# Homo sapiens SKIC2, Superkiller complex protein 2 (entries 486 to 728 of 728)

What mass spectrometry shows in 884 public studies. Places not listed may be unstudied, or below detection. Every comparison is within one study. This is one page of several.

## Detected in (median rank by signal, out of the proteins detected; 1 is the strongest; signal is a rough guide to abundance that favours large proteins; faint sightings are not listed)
- carotid atherosclerotic plaque — no. 2600 of 4400 (1 study)
- epidermis of skin equivalent — no. 2300 of 3700 (1 study)
- premotor cortex — no. 2400 of 3700 (1 study)
- H4 neuroglioma cells — no. 2300 of 3500 (1 study)
- femoral artery — no. 2400 of 3600 (1 study)
- CD34+ bone marrow cells — no. 2500 of 4100 (1 study)
- pluripotent stem cell-derived neurons — no. 2500 of 4100 (1 study)
- peripheral blood AML blasts — no. 2900 of 5500 (1 study)
- OCI-AML3 cells — no. 2600 of 4300 (3 studies, 2400 to 2600)
- hepatocytes — no. 2800 of 5100 (3 studies, 2000 to 3000)
- vertebra bone marrow — no. 2900 of 5400 (1 study)
- dentate gyrus — no. 2800 of 4900 (1 study)
- SK-HEP-1 cells — no. 2400 of 3600 (1 study)
- RPTEC/TERT1 cells — no. 2500 of 4000 (1 study)
- LNCaP cells — no. 3200 of 6300 (5 studies, 2100 to 4300)
- peripheral blood leukocytes — no. 2500 of 4100 (1 study)
- HPAF-II cells — no. 2800 of 4900 (1 study)
- pluripotent stem cells — no. 3000 of 5600 (1 study)
- KARPAS-45 cells — no. 2300 of 3400 (1 study)
- hepatocyte spheroids — no. 2400 of 3700 (1 study)
- BT-474 cells — no. 3100 of 5800 (4 studies, 1300 to 3300)
- T cells — no. 2800 of 4800 (4 studies, 2300 to 3100)
- ES-2 cells — no. 2800 of 4800 (1 study)
- glioblastoma stem cells — no. 2400 of 3400 (1 study)
- HCT116 cells — no. 3400 of 6900 (10 studies, middle half 3100 to 4300)
- monocyte-derived mature dendritic cells (Homo sapiens with Human alphaherpesvirus 2) — no. 2500 of 3900 (1 study)
- A431 cells — no. 3600 of 8000 (2 studies)
- HPNE cells — no. 2800 of 4900 (1 study)
- right atrial appendage — no. 2500 of 3900 (1 study)
- hippocampal graft (Homo sapiens with Mus musculus) — no. 3600 of 7600 (1 study)
- luminal progenitor cells — no. 3100 of 5800 (1 study)
- thoracic aorta — no. 3400 of 6800 (1 study)
- pelvis bone marrow — no. 3000 of 5500 (1 study)
- trophectoderm-like cells — no. 3800 of 8600 (1 study)
- iPSC-derived midbrain progenitor cells — no. 3400 of 6700 (1 study)
- LGG275 astrocytoma cells — no. 3000 of 5300 (1 study)
- LX-2 cells — no. 3600 of 7300 (2 studies, 2600 to 4500)
- choroid plexus organoids — no. 3300 of 6300 (1 study)
- A549-ACE2 cells (Homo sapiens with Severe acute respiratory syndrome-related coronavirus) — no. 3100 of 5700 (1 study)
- gastric cancer cell lines — no. 3600 of 7500 (1 study)
- LNCaP AI cells — no. 3500 of 6700 (1 study)
- BeWo b30 cells — no. 2700 of 4000 (1 study)
- OVSAHO cells — no. 3000 of 5000 (1 study)
- MFM223 and MDA-MB-231 cells — no. 3600 of 6900 (1 study)
- NT2-D1 cells — no. 3000 of 4800 (1 study)
- ERα-CALUX cells — no. 3000 of 4700 (1 study)
- JHOC-5 cells — no. 3600 of 6900 (2 studies, 3200 to 3900)
- Huh7 xenograft tumor (Homo sapiens with Mus musculus) — no. 2900 of 4400 (1 study)
- iPSC-derived midbrain dopaminergic neurons — no. 3600 of 6800 (2 studies, 3300 to 3900)
- jejunal enterocytes — no. 3500 of 6200 (1 study)
- RCC4 cells — no. 3500 of 6300 (1 study)
- CaOV3 cells — no. 3100 of 5000 (1 study)
- high-grade glioma — no. 3000 of 4600 (1 study)
- colorectal tumor — no. 3500 of 6100 (3 studies, 2600 to 3900)
- MDA-MB-231 cells — no. 3600 of 6400 (9 studies, middle half 3300 to 4100)
- CD8+ CAR-T cells — no. 3600 of 6400 (1 study)
- SET-2 cells — no. 3500 of 5900 (1 study)
- interventricular septum — no. 3300 of 5400 (1 study)
- SK-N-BE(2)-C cells — no. 3100 of 4700 (1 study)
- KURAMOCHI cells — no. 3200 of 5100 (1 study)
- myotubes — no. 3200 of 4800 (1 study)
- microglia — no. 3900 of 7200 (1 study)
- GP2d cells — no. 3600 of 6200 (1 study)
- vertebra — no. 3500 of 5700 (1 study)
- skull bone marrow — no. 3000 of 4300 (1 study)
- skull — no. 3300 of 5100 (1 study)
- cerebral cortex — no. 3400 of 5600 (3 studies, 2900 to 4200)
- pelvis — no. 3400 of 5400 (1 study)
- low-grade serous ovarian carcinoma cell lines — no. 3400 of 5500 (1 study)
- urinary bladder — no. 3200 of 4600 (1 study)
- tonsil — no. 3300 of 5000 (1 study)
- DLD-1 cells — no. 4200 of 7800 (4 studies, 3200 to 6200)
- BLM cells — no. 4200 of 7700 (1 study)
- double-positive cells — no. 3700 of 5800 (1 study)
- RKO cells — no. 4100 of 7000 (3 studies, 2600 to 4400)
- NIH:OVCAR-3 cells — no. 3400 of 4900 (1 study)
- neurons — no. 3900 of 5800 (1 study)
- LS174T cells — no. 4000 of 6000 (1 study)
- N/TERT-1 keratinocytes — no. 4300 of 6900 (1 study)
- OV81.2 cells — no. 4500 of 7200 (1 study)
- prostate cancer cells — no. 5400 of 9600 (1 study)
- fibroblasts (Homo sapiens with human cytomegalovirus) — no. 4500 of 6600 (1 study)
- MIA PaCa-2 cells — no. 5200 of 8600 (1 study)
- SNU-C5 cells — no. 5600 of 8000 (1 study)
- SNU-C5 cells (Homo sapiens with Escherichia coli) — no. 5900 of 9100 (1 study)

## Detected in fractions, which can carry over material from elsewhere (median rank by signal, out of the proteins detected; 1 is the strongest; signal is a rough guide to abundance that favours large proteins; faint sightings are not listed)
- fibroblasts, organelles — no. 410 of 6700 (1 study)
- fibroblasts, organelles (Homo sapiens with Murine respirovirus) — no. 450 of 6700 (1 study)
- HEK293 cells, polysome fractions 9-10 — no. 460 of 2900 (1 study)
- metastatic melanoma tissue, extracellular vesicles — no. 840 of 6000 (1 study)
- breast adipose tissue, extracellular vesicles — no. 650 of 2300 (1 study)
- Huh7 cells, cytoplasm — no. 1100 of 5700 (1 study)
- RPMI 8226 cells, cell surface — no. 850 of 3400 (1 study)
- fibroblasts, nucleus — no. 1300 of 6600 (1 study)
- HEK293F cells, cytoplasm — no. 1200 of 5700 (1 study)
- engineered vascular tissue, ECM-enriched extract (guanidine) — no. 1500 of 7800 (1 study)
- fibroblasts, nucleus (Homo sapiens with Murine respirovirus) — no. 1400 of 6600 (1 study)
- IMR-90 cells, insoluble fraction — no. 1500 of 7300 (1 study)
- angular gyrus, sarkosyl-insoluble fraction — no. 1600 of 7500 (1 study)
- retinal pigment epithelium, mitochondria-enriched fraction — no. 1200 of 4100 (1 study)
- fibroblasts, cytosol — no. 1500 of 6100 (1 study)
- engineered vascular tissue, soluble extract — no. 1700 of 8100 (1 study)
- fibroblasts, cytosol (Homo sapiens with Murine respirovirus) — no. 1500 of 5900 (1 study)
- spinal cord, synaptoneurosomes — no. 1400 of 5500 (1 study)
- HEK293T cells, microsomes — no. 1500 of 5600 (1 study)
- brain white matter, myelin — no. 1300 of 4600 (1 study)
- HBEC34-KT cells, culture medium — no. 1400 of 5000 (1 study)

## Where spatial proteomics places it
- nucleus — U2OS cells, THP-1 cells, CFBE41o- cells

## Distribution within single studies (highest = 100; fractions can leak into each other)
- thyroid cancer cells 100, pleura cancer cell lines 73, kidney cancer cell lines 67, skin cancer cell lines 63, down to endometrium cancer cell lines 23
- hepatic stellate cells 100, liver sinusoidal endothelial cells 93, hepatocytes 28, Kupffer cells 12
- HT-29 cells 100, induced pluripotent stem cells 60, RKO cells 32
- TOM-1 cells cell surface 100, EBV B lymphoblastoid cells cell surface 98, BV-173 cells cell surface 81, KOPN-8 cells cell surface 79, down to RS4;11 cells cell surface 33
- ME-1 cells 100, ML-2 cells 97, MM1 cells 94, THP-1 cells 84, down to HEL92.1.7 cells 13
- TT cells 100, COR-L24 cells 70, KYSE-270 cells 25, SU.86.86 cells 1
- fractions of trophectoderm stem cells: nanovesicles 100, whole 35, extracellular vesicles 29
- SK-N-AS cells 100, HEK293T cells 70, CAL-33 cells 59, Jurkat cells 50
- RPE1 cells 100, HEK293T cells 93, U2OS cells 91, HCT116 cells 47
- SNU-387 cells 100, SNU-182 cells 75, PLC/PRF/5 cells 74, HLE cells 69, down to PH5CH hepatocytes 34
- SK-MEL-2 cells 100, SK-MEL-147 cells 70, NCI-H2030 cells 68, NCI-H1975 cells 65, down to K562 cells 9
- Panc 10.05 cells 100, PANC-1 cells 92, AsPC-1 cells 88, HPAC cells 82, down to MIA PaCa-2 cells 2
- SNU-387 cells 100, SNU-182 cells 76, PLC/PRF/5 cells 75, HLE cells 70, down to PH5CM-LTb1 cells 23
- fractions of neural stem cells: cytosol 100, whole 92, nucleus 47
- MOLM-16 cells 100, NOMO-1 cells 32, K562 cells 17
- fractions of HEK293T cells: microsomes 100, SEC61b-positive ER membrane vesicles 43, whole 42

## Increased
- human Calu-3 cells | SARS-CoV-2 infection (24 h) vs mock | 1.4× (n=3)
- human neocortex-derived neuroepithelial stem cell cultures | 90 days of differentiation vs undifferentiated stem cells | 1.6× (n=3)
- human HL-60 clone 15 cells | sodium butyrate plus IL-5 (5 days) vs undifferentiated | 1.7× (n=4)
- human HT-1080 cells | PSTK knockout vs wild type, both treated with BSO | 1.6× (n=5)
- human hTERT RPE-1 retinal pigment epithelial cells | ionizing radiation-induced senescence vs proliferating cells | 1.8× (n=4)
- H9 human embryonic stem cells differentiating into induced neurons by NGN2 induction | day 4 vs day 0 of neuronal differentiation | 1.3× (n=2)
- H9 human embryonic stem cells differentiating into induced neurons by NGN2 induction | day 8 vs day 0 of neuronal differentiation | 1.5× (n=2)
- H9 human embryonic stem cells differentiating into induced neurons by NGN2 induction | day 10 vs day 0 of neuronal differentiation | 1.5× (n=2)
- H9 human embryonic stem cells differentiating into induced neurons by NGN2 induction | day 12 vs day 0 of neuronal differentiation | 1.4× (n=2)
- human iPSC-derived cells carrying doxycycline-inducible NGN2, cultured feeder-free | day 7 of neuronal induction vs undifferentiated iPSCs | 1.9× (n=3)
- human iPSC-derived cells carrying doxycycline-inducible NGN2, cultured feeder-free | day 14 of neuronal induction vs undifferentiated iPSCs | 1.9× (n=3)
- human iPSC-derived cardiomyocytes | day 60 vs day 5 of maturation, cTnC D65A mutant | 1.8× (n=3)
- human NGN3-inducible iPSC-derived neurons (NGN3m line) differentiated in culture | day 5 vs day 0 of doxycycline-induced NGN3 differentiation | 1.7× (n=3)
- liver tissue from patients with hepatocellular carcinoma | hepatocellular carcinoma tumor vs adjacent non-tumor tissue | 1.9× (n=124)
- human MDA-MB-231 breast cancer cells | palbociclib (7 days) vs DMSO, in serum-containing medium | 1.4× (n=2)
- human MDA-MB-231 breast cancer cells | palbociclib (7 days) vs DMSO, serum-free medium for the last 24 h | 1.5× (n=3)
- primary human myotubes differentiated in culture from skeletal muscle myoblasts in serum-free medium | IGF1 supplementation vs none, day 8 of differentiation | 1.5× (n=4)
- human ReNcell neural stem cells differentiated into neurons | day 8 vs day 0 of neuronal induction, 2D culture | 1.6× (n=2)
- human ReNcell neural stem cells differentiated into neurons | day 18 vs day 0 of neuronal induction, 2D culture | 1.5× (n=2)
- human ReNcell neural stem cells differentiated into neurons | day 8 vs day 0 of neuronal induction, 3D culture | 1.3× (n=2)
- human ReNcell neural stem cells differentiated into neurons | day 18 vs day 0 of neuronal induction, 3D culture | 1.5× (n=2)
- right ventricular myocardium of human hearts | HFrEF with right ventricular dysfunction vs non-failing donor hearts | 1.6× (n=10)
- human naive pluripotent stem cells differentiated in 2D culture toward trophectoderm | 2% DMSO vs N2B27 medium without DMSO | 1.6×
- human WERI-RB1 retinoblastoma cells | etoposide-resistant WERI-ETOR vs parental WERI-RB1 | 1.5× (n=5)

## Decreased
- human 22Rv1 prostate cancer cells vs human RWPE-1 benign prostate epithelial cells | 22Rv1 prostate cancer cells vs benign RWPE-1 cells, both in MEM | 2.3× (n=3)
- human A375 melanoma cells | CR-1-31-B (10 nM, 36 h) vs DMSO | 1.6× (n=4)
- human A549 cells | NS1 G184R vs NS1 G184 virus (F103/M106 background) | 1.7× (n=6)
- human A549 lung carcinoma cells | PRDX6 knockdown vs control siRNA | quantified only in Control (n=3)
- chromatin fraction of human BLaER1 cells | 24 h after induction vs uninduced, both DMSO vehicle | 1.9× (n=3)
- microdissected parenchymal regions of pancreas from pancreatic ductal adenocarcinoma patients | neoplastic parenchyma vs histologically healthy acinar parenchyma | 3× (n=9)
- laser-microdissected epithelial cells from human fallopian tube lesions and high-grade serous carcinoma | invasive carcinoma vs FOXJ1-negative epithelium | 1.8× (n=6)
- human HEK293T cells | chronic heat stress 39 °C for 1 day vs 37 °C, wild type | 1.7× (n=3)
- human HEK293T cells | chronic heat stress 39 °C for 1 day vs 37 °C, Hsp90α knockout | 1.5× (n=3)
- human HEK293T cells | chronic heat stress 39 °C for 4 days vs 37 °C, Hsp90α knockout | 1.8× (n=3)
- immature hepatocytes (day 16 of differentiation) derived from human embryonic stem cells | HNF4A DNA-binding domain deletion vs wild type, at day 16 | quantified only in Day 16 WT (n=4)
- human HFF-1 foreskin fibroblasts | HCMV infection (72 h) vs mock, in wild-type cells | 1.6× (n=4)
- human HFF-1 foreskin fibroblasts | HCMV infection (72 h) vs mock, in ZAP knockout cells | 1.7× (n=4)
- human HMC3 microglial cells | narciclasine (24 h) vs DMSO | 1.9× (n=3)
- human HMC3 microglial cells | Torin2 (24 h) vs DMSO | 1.6× (n=3)
- proliferative early-passage human IMR90 lung fibroblasts | DMAG-17 (3 days) vs untreated | 1.6× (n=3)
- human induced pluripotent stem cells 201B7 vs human dermal fibroblasts HDF1388 in culture | iPSC 201B7 vs parental dermal fibroblasts | 1.8× (n=3)
- human KOLF2.1J iPSCs differentiated into neurons in culture | day 28 of neuronal differentiation vs undifferentiated iPSCs | 1.6× (n=5)
- human Ff-I01 iPSCs differentiated into hepatocyte-like cells in 2D culture | day 4 of differentiation vs day 0 iPSCs | 1.7× (n=2)
- human Ff-I01 iPSCs differentiated into hepatocyte-like cells in 2D culture | day 7 of differentiation vs day 0 iPSCs | 2.4× (n=3)
- human Ff-I01 iPSCs differentiated into hepatocyte-like cells in 2D culture | day 9 of differentiation vs day 0 iPSCs | 1.9× (n=3)
- human Ff-I01 iPSCs differentiated into hepatocyte-like cells in 2D culture | day 11 of differentiation vs day 0 iPSCs | 1.5× (n=3); this study has 2 more such comparisons
- human jejunal enteroids derived from adult stem cells | apical-out suspension culture vs Matrigel culture, both in differentiation medium for 6 days | 1.5× (n=4)
- human LNCaP prostate cancer cells vs human RWPE-1 benign prostate epithelial cells | LNCaP prostate cancer cells vs benign RWPE-1 cells, both in MEM | 2× (n=3)
- serum-free culture medium of human MDA-MB-231 breast cancer cells | palbociclib (7 days) vs DMSO | 1.3× (n=3)
- human MDA-MB-231 breast cancer cells vs human MCF-10A breast epithelial cells | MDA-MB-231 triple-negative breast cancer cells vs non-tumorigenic MCF-10A cells | 2.7× (n=9)
- formalin-fixed paraffin-embedded pancreas tissue from people | pancreatoblastoma vs normal | 1.6× (n=9)
- formalin-fixed paraffin-embedded pancreas tissue from people | pancreatic ductal adenocarcinoma vs normal | 2.9× (n=9)
- human PaTu-8902 pancreatic cancer cells | 500 nM brequinar (7 days) vs DMSO | 1.5× (n=3)
- human PaTu-8902 pancreatic cancer cells | 5 uM brequinar (7 days) vs DMSO | 1.4× (n=3)
- human SH-SY5Y neuroblastoma cells | retinoic acid in 10% FBS for 6 days vs undifferentiated | 1.5× (n=3)
- patient-derived SU-DIPGXIII diffuse midline glioma cells | FB23-2 (8 µM, 24 h) vs DMSO | 1.8× (n=3)
- human SUM159 breast cancer cells | MZ1-resistant vs parental | 1.7× (n=4)
- culture supernatant of human THP-1 cells | TNF plus cycloheximide (24 h) vs before treatment | 2.3× (n=4)

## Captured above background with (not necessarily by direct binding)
- anti-FLAG pull-downs from human AC16 cardiomyocytes | FLAG-PLIN5(Δ461-463) pull-down vs FLAG-β-Gal pull-down | quantified only in PLIN5 Δ461-463 IP (n=3)
- streptavidin pull-downs of biotinylated proteins from human cells with doxycycline-inducible TurboID fusions | RAF1 catalytic domain-TurboID vs GFP-TurboID, both in full medium | 2.2× (n=3)
- streptavidin pull-downs of biotinylated proteins from human cells with doxycycline-inducible TurboID fusions | RAF1 catalytic domain-TurboID vs GFP-TurboID, both serum starved for 20 h | 2× (n=3)
- streptavidin pull-downs of biotinylated proteins from human cells with doxycycline-inducible TurboID fusions | RAF1 catalytic domain-TurboID vs GFP-TurboID, both amino acid starved for 30 min | 2.4× (n=3)
- anti-EZH2 pull-downs from human DIPG007 diffuse midline glioma cells vs anti-IgG control pull-downs from human DIPG007 diffuse midline glioma cells | EZH2 pull-down vs IgG control | 2.7× (n=3)
- tagged-bait pull-downs from human Flp-In T-REx 293 cells | ADAR1 p110 EAA mutant bait vs GFP control bait, no interferon | quantified only in p110 EAA untreated (n=3)
- tagged-bait pull-downs from human Flp-In T-REx 293 cells | ADAR1 p150 EAA mutant bait vs GFP control bait, no interferon | quantified only in p150 EAA untreated (n=3)
- tagged-bait pull-downs from human Flp-In T-REx 293 cells | ADAR1 p150 EAA mutant bait vs GFP control bait, interferon treated | quantified only in p150 EAA IFN (n=3)
- anti-FLAG immunoprecipitates from human HEK293 cells expressing FLAG-PYROXD1 vs anti-FLAG immunoprecipitates from human HEK293 cells (parental) | FLAG-PYROXD1 pull-down vs parental control, without NADP+ | 9.2× (n=3)
- anti-FLAG immunoprecipitates from human HEK293 cells expressing FLAG-PYROXD1 vs anti-FLAG immunoprecipitates from human HEK293 cells (parental) | FLAG-PYROXD1 pull-down vs parental control, with NADP+ | 10× (n=3)
- StrepTactin pull-downs from human HEK293 Flp-In T-REx cells | G73,74A FUBI-eS30-StHA pull-down vs HASt-GFP pull-down | quantified only in G73,74A mutant (n=3)
- StrepTactin pull-downs from human HEK293 Flp-In T-REx cells | G74V FUBI-eS30-StHA pull-down vs HASt-GFP pull-down | quantified only in G74V mutant (n=3)
- anti-FLAG pull-downs from human Flp-In T-REx HEK293 cells inducibly expressing V5-FLAG-tagged GCase or empty vector | wild-type GCase pull-down vs empty vector control | 4.9× (n=2)
- anti-FLAG pull-downs from human Flp-In T-REx HEK293 cells inducibly expressing V5-FLAG-tagged GCase or empty vector | E326K GCase pull-down vs empty vector control | 4.5× (n=2)
- anti-FLAG pull-downs from human Flp-In T-REx HEK293 cells inducibly expressing V5-FLAG-tagged GCase or empty vector | L444P GCase pull-down vs empty vector control | 4.5× (n=2)
- anti-FLAG pull-downs from human HEK293 cells stably expressing Gαq with doxycycline-inducible FLAG-RhoA | FLAG-RhoA induced with doxycycline vs no doxycycline | 2.3× (n=3)
- anti-HA immunoprecipitates from human HEK293 Flp-In T-REx FAM136A knockout cells grown on glucose | HA-CCDC127 pull-down vs mock, both in FAM136A knockout cells | quantified only in HA-CCDC127 (n=4)
- anti-HA pull-downs from human HEK293 cells | CPOX-HA pull-down vs mock | quantified only in CPOX-HA (n=4)
- anti-GFP co-IPs from human HEK293T cells expressing eGFP-tagged proteins | P525L eGFP-FUS co-IP vs FLAG-eGFP control co-IP | quantified only in P525L FUS (n=3)
- streptavidin pull-downs from human HEK293T cells transiently expressing BirA* fusion proteins | BirA*-LSD1 pull-down vs BirA*-NLS | 2.8× (n=3)
- streptavidin pull-downs from human HEK293T cells transiently expressing BirA* fusion proteins | BirA*-PHF21A pull-down vs BirA*-NLS | 2.9× (n=3)
- anti-dsRNA antibody pull-downs from human HEK293T cell lysate | K1 anti-dsRNA antibody pull-down vs control | 8.1× (n=4)
- NME1 pull-downs from human HEK293T cell lysate | oligo-pS94-NME1 bait vs unphosphorylated NME1 bait | 2.6× (n=4, technical repeats)
- RNA-binding protein pull-downs from human Jurkat T cells co-incubated with EVs from RBE cells | EV RNA-tagged pull-down vs control, 3 h co-incubation | 5× (n=3)
- RNA-binding protein pull-downs from human Jurkat T cells co-incubated with EVs from RBE cells | EV RNA-tagged pull-down vs control, 5 h co-incubation | 5× (n=3)
- anti-HSP27 immunoprecipitations from human PC-3 prostate cancer cells | HSP27 immunoprecipitation vs beads-only control | 6× (n=3)
- anti-GFP pull-downs from human U2OS cells | GFP-VPS4a pull-down vs GFP control pull-down | 7.1× (n=3)

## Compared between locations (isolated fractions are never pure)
- Homo sapiens | primary adipocytes vs stromal vascular fraction | 1.5× higher (n=7)
- Homo sapiens CD4+ T cells | nucleus vs cytosol, resting cells | 4.9× lower (n=3)
- Homo sapiens CD4+ T cells | membrane/organelle fraction vs cytosol, resting cells | 3.4× lower (n=3)
- Homo sapiens cultured cells | nucleus vs cytoplasm in mock-infected cells | 12× lower (n=4)
- Homo sapiens | fibroblasts vs iPSCs | 1.6× higher (n=3)
- Homo sapiens | foreskin fibroblasts vs H9 embryonic stem cells | 1.4× higher (n=3)
- Homo sapiens | foreskin fibroblasts vs HS980 embryonic stem cells | 1.5× higher (n=3)
- Homo sapiens HEK293F cells | nuclear fraction vs cytoplasmic fraction | 3× lower (n=4)
- human HEK293T cells expressing cleavable epitope-tagged SEC61b | microsomes vs cell lysate | 2.2× higher (n=3)
- Homo sapiens | hepatic stellate cells vs hepatocytes | 3.8× higher (n=3)
- Homo sapiens | HepG2 cells vs PH5CH hepatocytes | 1.7× higher (n=3)
- Homo sapiens | HLE cells vs PH5CH hepatocytes | 1.9× higher (n=3)
- Homo sapiens | HT-29 cells vs iPSCs | 1.7× higher (n=3)
- Homo sapiens | HUVECs vs iPSCs | 2× higher (n=3)
- Homo sapiens iPSC-derived cortical neurons | neurites vs somata, wild-type ZNF804A | 1.6× higher (n=5)
- Homo sapiens | liver sinusoidal endothelial cells vs hepatocytes | 3.1× higher (n=3)
- human neural stem cells | nucleus vs whole cell input | 2× lower (n=4)
- human neural stem cells | nucleus vs cytosol | 2.1× lower (n=4)
- Homo sapiens | RKO cells vs iPSCs | 1.9× lower (n=3)
- Homo sapiens | whole adipose tissue vs stromal vascular fraction | 1.5× higher (n=7)

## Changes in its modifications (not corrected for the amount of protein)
- S245 phosphorylation (Q15477): human OVCAR5 ovarian cancer cells | cisplatin for 24 h vs untreated, V5 control cells | 1.7× lower (n=4)
- S245 phosphorylation (Q15477): human retinal pigment epithelial cells | USP7 inhibitor (2 h) vs untreated | 1.4× lower (n=3)
- S245 phosphorylation (Q15477): human retinal pigment epithelial cells | USP7 inhibitor (4 h) vs untreated | 1.6× lower (n=2)
- S245 phosphorylation (Q15477): human SW-480 colorectal adenocarcinoma cells | LB-100 (4 µM, 12 h) vs untreated | 1.8× higher (n=4)
- S255 phosphorylation (Q15477): human RPE-1 retinal pigment epithelial cells | DYRK1A(WT)-SFB overexpression vs parental | 1.4× higher (n=4)
- S255 phosphorylation (Q15477): human RPE-1 retinal pigment epithelial cells | kinase-dead DYRK1A(K188R)-SFB vs wild-type DYRK1A-SFB overexpression | 1.5× lower (n=4)
- S256 phosphorylation (Q15477): human 59M ovarian cancer cells | CT45 siRNA vs control siRNA, carboplatin | 1.6× lower (n=4)
- S256 phosphorylation (Q15477): washed blood platelets from healthy adult volunteers | CRP-XL (10 µg/ml, 5 min) vs resting | 1.4× lower (n=5)
- S256 phosphorylation (Q15477): human OVCAR5 ovarian cancer cells | cisplatin for 24 h vs untreated, V5-CT45 cells | 2.7× lower (n=4)
- S256 phosphorylation (Q15477): human retinal pigment epithelial cells | okadaic acid vs untreated | 1.4× lower (n=3)
- S256 phosphorylation (Q15477): human RPE-1 retinal pigment epithelial cells | DYRK1A(WT)-SFB overexpression vs parental | 1.5× higher (n=4)
- S256 phosphorylation (Q15477): human RPE-1 retinal pigment epithelial cells | kinase-dead DYRK1A(K188R)-SFB vs wild-type DYRK1A-SFB overexpression | 1.5× lower (n=4)
- S256 phosphorylation (Q15477): differentiated human SGBS adipocytes at day 12 | 2 µM rosiglitazone vs solvent control | 72× higher (n=4)
- S256 phosphorylation (Q15477): differentiated human SGBS adipocytes at day 12 vs human SGBS preadipocytes | differentiated adipocytes (solvent) vs preadipocytes | 61× lower (n=4)
- S256 phosphorylation (Q15477): human SW837 colorectal cancer cells | MRTX1257 (72 h) vs DMSO | 1.6× lower (n=4)